I79_021035 (Rab GDP dissociation inhibitor), Cricetulus griseus

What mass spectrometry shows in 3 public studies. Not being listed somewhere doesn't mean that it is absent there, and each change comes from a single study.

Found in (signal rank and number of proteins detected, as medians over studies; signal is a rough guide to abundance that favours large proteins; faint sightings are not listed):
  CHO-K1 cells [#1600 of 4400 (3 studies, 1300 to 2000)]
  CHO-K1GS cells [#2700 of 4700 (1 study)]

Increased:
  stationary phase (168 h) vs exponential growth phase (96 h) [non-antibody-producing CHO-K1GS cells grown in shake-flask culture]: 1.6-fold (n=4)